**Saccharomyces cerevisiae YJL193W – Uncharacterized transporter YJL193W**

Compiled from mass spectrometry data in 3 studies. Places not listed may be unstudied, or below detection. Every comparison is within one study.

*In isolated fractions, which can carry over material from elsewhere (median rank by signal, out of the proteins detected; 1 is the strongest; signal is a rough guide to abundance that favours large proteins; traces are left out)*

- cultured cells, vacuolar membrane: #290 of 2600 (1 study)
- cultured cells, ER membranes, Rtn1 immunoisolation: #380 of 2300 (1 study)
- cultured cells, ER membranes, Elo3 immunoisolation: #370 of 2100 (1 study)

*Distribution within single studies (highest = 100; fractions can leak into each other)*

- fractions of cultured cells: ER membranes, Rtn1 immunoisolation 100, carbonate-washed membranes 50, crude membranes 22, whole 8

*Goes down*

- desiccated and rehydrated soluble fraction vs total lysate [clarified lysate of Saccharomyces cerevisiae BY4742 cells from log-phase culture]: 2.7-fold (n=3)

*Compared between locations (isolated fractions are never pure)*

- Elo3-isolated ER membranes vs whole cell lysate [Saccharomyces cerevisiae cells expressing Elo3 bait grown in SCD complete medium]: 18-fold higher (n=3)
- Rtn1-isolated ER membranes vs whole cell lysate [Saccharomyces cerevisiae cells expressing Rtn1 bait grown in SCD complete medium]: 16-fold higher (n=3)